# At2g21590 Probable glucose-1-phosphate adenylyltransferase large subunit, chloroplastic in Arabidopsis thaliana

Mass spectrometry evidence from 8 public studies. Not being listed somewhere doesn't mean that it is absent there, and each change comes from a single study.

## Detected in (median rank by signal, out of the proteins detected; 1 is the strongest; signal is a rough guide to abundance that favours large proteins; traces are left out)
• seedling: rank 1900 of 5400 (4 studies, 1300 to 2900)
• leaf: rank 2900 of 4300 (1 study)

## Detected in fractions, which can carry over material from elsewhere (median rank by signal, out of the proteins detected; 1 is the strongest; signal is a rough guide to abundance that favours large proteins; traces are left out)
• leaf, soluble fraction: rank 200 of 790 (1 study)

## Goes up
• 150 mM NaCl for 2 days vs untreated, in Col-0 [seedlings of Arabidopsis thaliana Col-0]: 6.9-fold (n=3)
• snap33-1 mutant vs wild type [12-day-old Arabidopsis thaliana seedlings]: 3.4-fold (n=3)
• nitrogen starvation vs control with nitrogen, in atg7 knockout [Arabidopsis thaliana plants]: 1.6-fold (n=4)